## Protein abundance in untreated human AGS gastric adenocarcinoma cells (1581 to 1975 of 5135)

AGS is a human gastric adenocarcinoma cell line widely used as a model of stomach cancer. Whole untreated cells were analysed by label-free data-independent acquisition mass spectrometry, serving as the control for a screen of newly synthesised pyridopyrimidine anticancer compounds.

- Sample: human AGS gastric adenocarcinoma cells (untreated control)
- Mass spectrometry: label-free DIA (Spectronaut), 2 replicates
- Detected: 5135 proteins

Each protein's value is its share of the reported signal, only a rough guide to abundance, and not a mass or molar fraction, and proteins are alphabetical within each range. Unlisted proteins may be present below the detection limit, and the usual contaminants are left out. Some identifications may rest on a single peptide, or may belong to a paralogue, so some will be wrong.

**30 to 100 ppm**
ABHD10 (Palmitoyl-protein thioesterase ABHD10, mitochondrial); ABI1 (Abl interactor 1); ACAA1 (3-ketoacyl-CoA thiolase, peroxisomal); ACSL4 (Long-chain-fatty-acid--CoA ligase 4); ADAM10 (Disintegrin and metalloproteinase domain-containing protein 10); ADI1 (Acireductone dioxygenase); AFG3L2 (Mitochondrial inner membrane m-AAA protease component AFG3L2); AGL (Glycogen debranching enzyme); AGRN (Agrin); ALDH16A1 (Aldehyde dehydrogenase family 16 member A1); ALDH1L1 (Cytosolic 10-formyltetrahydrofolate dehydrogenase); APOL2 (Apolipoprotein L2).
ARF5 (ADP-ribosylation factor 5); ARL1 (ADP-ribosylation factor-like protein 1); ASNS (Asparagine synthetase [glutamine-hydrolyzing]); ATP1B3 (Sodium/potassium-transporting ATPase subunit beta-3); ATP5MF (ATP synthase F(0) complex subunit f, mitochondrial); ATP6V0C (V-type proton ATPase 16 kDa proteolipid subunit c); ATP6V1D (V-type proton ATPase subunit D); B2M (Beta-2-microglobulin); B4GALT5 (Beta-1,4-galactosyltransferase 5); BAG3 (BAG family molecular chaperone regulator 3); BAZ2A (Bromodomain adjacent to zinc finger domain protein 2A); BCAM (Basal cell adhesion molecule).
BCCIP (BRCA2 and CDKN1A-interacting protein); BPNT2 (Golgi-resident adenosine 3',5'-bisphosphate 3'-phosphatase); BROX (BRO1 domain-containing protein BROX); BTAF1 (TATA-binding protein-associated factor 172); BYSL (Bystin); C19orf53 (Leydig cell tumor 10 kDa protein homolog); CARHSP1 (Calcium-regulated heat-stable protein 1); CASP6 (Caspase-6); CCDC124 (Coiled-coil domain-containing protein 124); CCND1 (G1/S-specific cyclin-D1); CD47 (Leukocyte surface antigen CD47); CDC73 (Parafibromin).
CDK18 (Cyclin-dependent kinase 18); CDKN1A (Cyclin-dependent kinase inhibitor 1); CEMIP2 (Cell surface hyaluronidase CEMIP2); CERS2 (Ceramide synthase 2); CHCHD3 (MICOS complex subunit MIC19); CHERP (Calcium homeostasis endoplasmic reticulum protein); CHMP3 (Charged multivesicular body protein 3); CHN2 (Beta-chimaerin); CIAO1 (Probable cytosolic iron-sulfur protein assembly protein CIAO1); CLDN6 (Claudin-6); CLINT1 (Clathrin interactor 1); CLPTM1 (Putative lipid scramblase CLPTM1).
CMAS (N-acylneuraminate cytidylyltransferase); COA3 (Cytochrome c oxidase assembly factor 3 homolog, mitochondrial); COPS2 (COP9 signalosome complex subunit 2); COPS3 (COP9 signalosome complex subunit 3); COPS4 (COP9 signalosome complex subunit 4); COPS7A (COP9 signalosome complex subunit 7a); COX20 (Cytochrome c oxidase assembly protein COX20, mitochondrial); CPT1A (Carnitine O-palmitoyltransferase 1, liver isoform); CRKL (Crk-like protein); CSNK2B (Casein kinase II subunit beta); CTPS2 (CTP synthase 2); CTSZ (Cathepsin Z).
CUL3 (Cullin-3); CUL4B (Cullin-4B); CUTA (Protein CutA); CUX1 (Protein CASP); CYP2S1 (Cytochrome P450 2S1); CYRIB (CYFIP-related Rac1 interactor B); DAP3 (Small ribosomal subunit protein mS29); DARS2 (Aspartate--tRNA ligase, mitochondrial); DCAF7 (DDB1- and CUL4-associated factor 7); DDX18 (ATP-dependent RNA helicase DDX18); DDX24 (ATP-dependent RNA helicase DDX24); DDX47 (Probable ATP-dependent RNA helicase DDX47).
DENR (Density-regulated protein); DGKA (Diacylglycerol kinase alpha); DIDO1 (Death-inducer obliterator 1); DIS3 (Exosome complex exonuclease RRP44); DNAJC10 (DnaJ homolog subfamily C member 10); DNPEP (Aspartyl aminopeptidase); DOCK7 (Dedicator of cytokinesis protein 7); DPM1 (Dolichol-phosphate mannosyltransferase subunit 1); DPP9 (Dipeptidyl peptidase 9); DSC2 (Desmocollin-2); DUSP3 (Dual specificity protein phosphatase 3); DYNC1LI1 (Cytoplasmic dynein 1 light intermediate chain 1).
EBNA1BP2 (Probable rRNA-processing protein EBP2); EBP (3-beta-hydroxysteroid-Delta(8),Delta(7)-isomerase); EFHD2 (EF-hand domain-containing protein D2); EIF2AK2 (Interferon-induced, double-stranded RNA-activated protein kinase); EIF4A2 (Eukaryotic initiation factor 4A-II); EIF4G3 (Eukaryotic translation initiation factor 4 gamma 3); ELAC2 (Zinc phosphodiesterase ELAC protein 2); EMC7 (Endoplasmic reticulum membrane protein complex subunit 7); EMD (Emerin); EML4 (Echinoderm microtubule-associated protein-like 4); ENC1 (Ectoderm-neural cortex protein 1); ENOPH1 (Enolase-phosphatase E1).
EPB41L2 (Band 4.1-like protein 2); EPCAM (Epithelial cell adhesion molecule); EPS8L1 (Epidermal growth factor receptor kinase substrate 8-like protein 1); ESD (S-formylglutathione hydrolase); ESRP1 (Epithelial splicing regulatory protein 1); EVPL (Envoplakin); EXOC1 (Exocyst complex component 1); EXOC4 (Exocyst complex component 4); EXOC7 (Exocyst complex component 7); FAM187A (Ig-like V-type domain-containing protein FAM187A); FAM3C (Protein FAM3C); FAM98A (Protein FAM98A).
FBLIM1 (Filamin-binding LIM protein 1); FNTA (Protein farnesyltransferase/geranylgeranyltransferase type-1 subunit alpha); FXN (Frataxin, mitochondrial); FXR1 (RNA-binding protein FXR1); G3BP2 (Ras GTPase-activating protein-binding protein 2); GALE (UDP-glucose 4-epimerase); GCA (Grancalcin); GCSH (Glycine cleavage system H protein, mitochondrial); GDA (Guanine deaminase); GFOD2 (Glucose-fructose oxidoreductase domain-containing protein 2); GGA1 (ADP-ribosylation factor-binding protein GGA1); GIGYF2 (GRB10-interacting GYF protein 2).
GMPPB (Mannose-1-phosphate guanylyltransferase catalytic subunit beta); GNA11 (Guanine nucleotide-binding protein subunit alpha-11); GNPNAT1 (Glucosamine 6-phosphate N-acetyltransferase); GNS (N-acetylglucosamine-6-sulfatase); GOT1 (Aspartate aminotransferase, cytoplasmic); GPD2 (Glycerol-3-phosphate dehydrogenase, mitochondrial); GPS1 (COP9 signalosome complex subunit 1); GPX4 (Phospholipid hydroperoxide glutathione peroxidase GPX4); GRWD1 (Glutamate-rich WD repeat-containing protein 1); GYS1 (Glycogen [starch] synthase, muscle); HDAC2 (Histone deacetylase 2); HDHD3 (Haloacid dehalogenase-like hydrolase domain-containing protein 3).
HEBP2 (Heme-binding protein 2); HMOX1 (Heme oxygenase 1); HSDL2 (Hydroxysteroid dehydrogenase-like protein 2); IDI1 (Isopentenyl-diphosphate Delta-isomerase 1); IFITM3 (Interferon-induced transmembrane protein 3); IFT25 (Intraflagellar transport protein 25 homolog); IGBP1 (Immunoglobulin-binding protein 1); IGF2BP2 (Insulin-like growth factor 2 mRNA-binding protein 2); IGF2R (Cation-independent mannose-6-phosphate receptor); IK (Protein Red); IQGAP2 (Ras GTPase-activating-like protein IQGAP2); IST1 (IST1 homolog).
ITGA3 (Integrin alpha-3); KLC1 (Kinesin light chain 1); KLC4 (Kinesin light chain 4); KPNA4 (Importin subunit alpha-3); LAMB1 (Laminin subunit beta-1); LAMTOR1 (Ragulator complex protein LAMTOR1); LARP4B (La-related protein 4B); LIN7C (Protein lin-7 homolog C); LLGL2 (LLGL scribble cell polarity complex component 2); LRRC40 (Leucine-rich repeat-containing protein 40); LRRFIP1 (Leucine-rich repeat flightless-interacting protein 1); LUC7L2 (Putative RNA-binding protein Luc7-like 2).
MAN2A1 (Alpha-mannosidase 2); MAN2C1 (Alpha-mannosidase 2C1); MANBA (Beta-mannosidase); MAP1S (Microtubule-associated protein 1S); MAP2K1 (Dual specificity mitogen-activated protein kinase kinase 1); MAP2K2 (Dual specificity mitogen-activated protein kinase kinase 2); MAP2K3 (Dual specificity mitogen-activated protein kinase kinase 3); MAP3K2 (Mitogen-activated protein kinase kinase kinase 2); MAPK14 (Mitogen-activated protein kinase 14); MAPKAPK2 (MAP kinase-activated protein kinase 2); MAT2B (Methionine adenosyltransferase 2 subunit beta); MBOAT7 (Membrane-bound acylglycerophosphatidylinositol O-acyltransferase MBOAT7).
MCCC2 (Methylcrotonoyl-CoA carboxylase beta chain, mitochondrial); MCU (Calcium uniporter protein, mitochondrial); ME2 (NAD-dependent malic enzyme, mitochondrial); METTL21EP (Putative methyltransferase-like protein 21E pseudogene); METTL5 (rRNA N(6)-adenosine-methyltransferase METTL5); MGME1 (Mitochondrial genome maintenance exonuclease 1); MICOS13 (MICOS complex subunit MIC13); MIS18BP1 (Mis18-binding protein 1); MIX23 (Protein MIX23); MRE11 (Double-strand break repair protein MRE11); MRPL1 (Large ribosomal subunit protein uL1m); MRPL13 (Large ribosomal subunit protein uL13m).
MRPL22 (Large ribosomal subunit protein uL22m); MRPL24 (Large ribosomal subunit protein uL24m); MRPL39 (Large ribosomal subunit protein mL39); MRPL43 (Large ribosomal subunit protein mL43); MRPL50 (Large ribosomal subunit protein mL50); MRPL55 (Large ribosomal subunit protein mL55); MRPL57 (Large ribosomal subunit protein mL63); MRPL9 (Large ribosomal subunit protein bL9m); MRPS16 (Small ribosomal subunit protein bS16m); MRPS22 (Small ribosomal subunit protein mS22); MRPS26 (Small ribosomal subunit protein mS26); MRPS27 (Small ribosomal subunit protein mS27).
MRPS28 (Small ribosomal subunit protein bS1m); MSH5 (MutS protein homolog 5); MSI2 (RNA-binding protein Musashi homolog 2); MT-CO2 (Cytochrome c oxidase subunit 2); MTA3 (Metastasis-associated protein MTA3); MTDH (Protein LYRIC); MX2 (Interferon-induced GTP-binding protein Mx2); MYBBP1A (Myb-binding protein 1A); MYO1A (Unconventional myosin-Ia); MYO1B (Unconventional myosin-Ib); MYO9B (Unconventional myosin-IXb); NAA50 (N-alpha-acetyltransferase 50).
NACAD (NAC-alpha domain-containing protein 1); NAGK (N-acetyl-D-glucosamine kinase); NAPG (Gamma-soluble NSF attachment protein); NAT10 (RNA cytidine acetyltransferase); NCKAP1 (Nck-associated protein 1); NDUFA10 (NADH dehydrogenase [ubiquinone] 1 alpha subcomplex subunit 10, mitochondrial); NDUFA13 (NADH dehydrogenase [ubiquinone] 1 alpha subcomplex subunit 13); NDUFA2 (NADH dehydrogenase [ubiquinone] 1 alpha subcomplex subunit 2); NDUFA9 (NADH dehydrogenase [ubiquinone] 1 alpha subcomplex subunit 9, mitochondrial); NDUFV1 (NADH dehydrogenase [ubiquinone] flavoprotein 1, mitochondrial); NHERF1 (Na(+)/H(+) exchange regulatory cofactor NHE-RF1); NNT (NAD(P) transhydrogenase, mitochondrial).
NOL11 (Nucleolar protein 11); NOL9 (Polynucleotide 5'-hydroxyl-kinase NOL9); NOP9 (Nucleolar protein 9); NPLOC4 (Nuclear protein localization protein 4 homolog); NPTN (Neuroplastin); NQO2 (Ribosyldihydronicotinamide dehydrogenase [quinone]); NRDC (Nardilysin); NUCKS1 (Nuclear ubiquitous casein and cyclin-dependent kinase substrate 1); NUDCD1 (NudC domain-containing protein 1); NUMA1 (Nuclear mitotic apparatus protein 1); NUMB (Protein numb homolog); NUP107 (Nuclear pore complex protein Nup107).
NUP155 (Nuclear pore complex protein Nup155); NUP205 (Nuclear pore complex protein Nup205); NXN (Nucleoredoxin); OFD1 (Centriole and centriolar satellite protein OFD1); OGFR (Opioid growth factor receptor); OGT (UDP-N-acetylglucosamine--peptide N-acetylglucosaminyltransferase 110 kDa subunit); OPA1 (Dynamin-like GTPase OPA1, mitochondrial); ORMDL1 (ORM1-like protein 1); ORMDL2 (ORM1-like protein 2); OS9 (Protein OS-9); OSTC (Oligosaccharyltransferase complex subunit OSTC); OTUB1 (Ubiquitin thioesterase OTUB1).
PAK1 (Serine/threonine-protein kinase PAK 1); PARD6B (Partitioning defective 6 homolog beta); PCYT1A (Choline-phosphate cytidylyltransferase A); PDAP1 (28 kDa heat- and acid-stable phosphoprotein); PDCD11 (Protein RRP5 homolog); PDCD6 (Programmed cell death protein 6); PDCL3 (Phosducin-like protein 3); PDE12 (2',5'-phosphodiesterase 12); PDIA5 (Protein disulfide-isomerase A5); PDS5A (Sister chromatid cohesion protein PDS5 homolog A); PEA15 (Astrocytic phosphoprotein PEA-15); PES1 (Pescadillo homolog).
PFDN5 (Prefoldin subunit 5); PFDN6 (Prefoldin subunit 6); PHPT1 (14 kDa phosphohistidine phosphatase); PICALM (Phosphatidylinositol-binding clathrin assembly protein); PITPNA (Phosphatidylinositol transfer protein alpha isoform); PITRM1 (Presequence protease, mitochondrial); PLAA (Phospholipase A-2-activating protein); PLBD2 (Putative phospholipase B-like 2); PLXNA2 (Plexin-A2); PMVK (Phosphomevalonate kinase); POF1B (Protein POF1B); POFUT1 (GDP-fucose protein O-fucosyltransferase 1).
POLDIP2 (Polymerase delta-interacting protein 2); POLR1D (DNA-directed RNA polymerases I and III subunit RPAC2); POLR2E (DNA-directed RNA polymerases I, II, and III subunit RPABC1); POLR2H (DNA-directed RNA polymerases I, II, and III subunit RPABC3); POLR2L (DNA-directed RNA polymerases I, II, and III subunit RPABC5); POM121C (Nuclear envelope pore membrane protein POM 121C); PPIL1 (Peptidyl-prolyl cis-trans isomerase-like 1); PPME1 (Protein phosphatase methylesterase 1); PPP1CC (Serine/threonine-protein phosphatase PP1-gamma catalytic subunit); PPP1R2 (Protein phosphatase inhibitor 2); PPP3R1 (Calcineurin subunit B type 1); PPP4C (Serine/threonine-protein phosphatase 4 catalytic subunit).
PPT1 (Palmitoyl-protein thioesterase 1); PRKAG1 (5'-AMP-activated protein kinase subunit gamma-1); PRKAR2A (cAMP-dependent protein kinase type II-alpha regulatory subunit); PRKD2 (Serine/threonine-protein kinase D2); PSMB3 (Proteasome subunit beta type-3); PSMG1 (Proteasome assembly chaperone 1); PSMG2 (Proteasome assembly chaperone 2); PSPH (Phosphoserine phosphatase); PTK7 (Inactive tyrosine-protein kinase 7); PTPA (Serine/threonine-protein phosphatase 2A activator); PTRHD1 (Putative peptidyl-tRNA hydrolase PTRHD1); PUM3 (Pumilio homolog 3).
RAB8A (Ras-related protein Rab-8A); RAB8B (Ras-related protein Rab-8B); RAD50 (DNA repair protein RAD50); RAE1 (mRNA export factor RAE1); RAP1GDS1 (Rap1 GTPase-GDP dissociation stimulator 1); RAP2B (Ras-related protein Rap-2b); RBX1 (E3 ubiquitin-protein ligase RBX1); RCN2 (Reticulocalbin-2); RECQL (ATP-dependent DNA helicase Q1); RHOA (Transforming protein RhoA); RHOG (Rho-related GTP-binding protein RhoG); RIC8A (Chaperone Ric-8A).
RIPK4 (Receptor-interacting serine/threonine-protein kinase 4); RPA2 (Replication protein A 32 kDa subunit); RPA3 (Replication protein A 14 kDa subunit); RPL7L1 (Ribosomal protein uL30-like); RPRD1B (Regulation of nuclear pre-mRNA domain-containing protein 1B); RRP15 (RRP15-like protein); RRP9 (U3 small nucleolar RNA-interacting protein 2); RRS1 (Ribosome biogenesis regulatory protein homolog); RTCA (RNA 3'-terminal phosphate cyclase); S100A2 (Protein S100-A2); S100A4 (Protein S100-A4); SAMHD1 (Deoxynucleoside triphosphate triphosphohydrolase SAMHD1).
SAMM50 (Sorting and assembly machinery component 50 homolog); SCAMP2 (Secretory carrier-associated membrane protein 2); SDF2L1 (Stromal cell-derived factor 2-like protein 1); SDF4 (45 kDa calcium-binding protein); SDHD (Succinate dehydrogenase [ubiquinone] cytochrome b small subunit, mitochondrial); SEC16A (Protein transport protein Sec16A); SEC23IP (SEC23-interacting protein); SEPHS1 (Selenide, water dikinase 1); SEPTIN10 (Septin-10); SEPTIN8 (Septin-8); SETD3 (Actin-histidine N-methyltransferase); SF3A2 (Splicing factor 3A subunit 2).
SH3GLB1 (Endophilin-B1); SKIC8 (Superkiller complex protein 8); SLC27A2 (Long-chain fatty acid transport protein 2); SLC30A1 (Proton-coupled zinc antiporter SLC30A1); SMAP1 (Stromal membrane-associated protein 1); SMC2 (Structural maintenance of chromosomes protein 2); SNRPA (U1 small nuclear ribonucleoprotein A); SNRPB2 (U2 small nuclear ribonucleoprotein B''); SNRPC (U1 small nuclear ribonucleoprotein C); SNRPE (Small nuclear ribonucleoprotein E); SPCS2 (Signal peptidase complex subunit 2); SPTLC1 (Serine palmitoyltransferase 1).
SPTLC2 (Serine palmitoyltransferase 2); SRSF11 (Serine/arginine-rich splicing factor 11); STAT1 (Signal transducer and activator of transcription 1-alpha/beta); STAT3 (Signal transducer and activator of transcription 3); STOML2 (Stomatin-like protein 2, mitochondrial); STRN4 (Striatin-4); STX3 (Syntaxin-3); SULT2B1 (Sulfotransferase 2B1); SUPT5H (Transcription elongation factor SPT5); SYAP1 (Synapse-associated protein 1); TBL2 (Transducin beta-like protein 2); TCEAL9 (Transcription elongation factor A protein-like 9).
TECR (Very-long-chain enoyl-CoA reductase); TEX2 (Testis-expressed protein 2); TFRC (Transferrin receptor protein 1); THEM6 (Protein THEM6); THOC3 (THO complex subunit 3); THUMPD1 (THUMP domain-containing protein 1); THYN1 (Thymocyte nuclear protein 1); TIMM44 (Mitochondrial import inner membrane translocase subunit TIM44); TIMM9 (Mitochondrial import inner membrane translocase subunit Tim9); TM9SF4 (Transmembrane 9 superfamily member 4); TMED2 (Transmembrane emp24 domain-containing protein 2); TMEM258 (Dolichyl-diphosphooligosaccharide--protein glycosyltransferase subunit TMEM258).
TNIP1 (TNFAIP3-interacting protein 1); TNS4 (Tensin-4); TOMM34 (Mitochondrial import receptor subunit TOM34); TOMM40 (Mitochondrial import receptor subunit TOM40 homolog); TOP2B (DNA topoisomerase 2-beta); TPMT (Thiopurine S-methyltransferase); TPP1 (Tripeptidyl-peptidase 1); TRAPPC1 (Trafficking protein particle complex subunit 1); TRMT112 (Multifunctional methyltransferase subunit TRM112-like protein); TSN (Translin); TUBG1 (Tubulin gamma-1 chain); TXNRD1 (Thioredoxin reductase 1, cytoplasmic).
UAP1L1 (UDP-N-acetylhexosamine pyrophosphorylase-like protein 1); UBA3 (NEDD8-activating enzyme E1 catalytic subunit); UBAC2 (Ubiquitin-associated domain-containing protein 2); UBE2E3/UBE2E2 (Ubiquitin-conjugating enzyme E2 E3); UBE2H (Ubiquitin-conjugating enzyme E2 H); UBR4 (E3 ubiquitin-protein ligase UBR4); UCHL5 (Ubiquitin carboxyl-terminal hydrolase isozyme L5); UQCRB (Cytochrome b-c1 complex subunit 7); UQCRC2 (Cytochrome b-c1 complex subunit 2, mitochondrial); USP39 (Ubiquitin carboxyl-terminal hydrolase 39); USP9X (Ubiquitin carboxyl-terminal hydrolase 9X); VDAC3 (Non-selective voltage-gated ion channel VDAC3).
WDFY2 (WD repeat and FYVE domain-containing protein 2); WDR18 (WD repeat-containing protein 18); WDR36 (WD repeat-containing protein 36); WDR75 (WD repeat-containing protein 75); WDR82 (WD repeat-containing protein 82); XPO5 (Exportin-5); XRCC1 (DNA repair protein XRCC1); YAP1 (Transcriptional coactivator YAP1); ZNF207 (BUB3-interacting and GLEBS motif-containing protein ZNF207); ZNF706 (Zinc finger protein 706); ZNF813 (Zinc finger protein 813).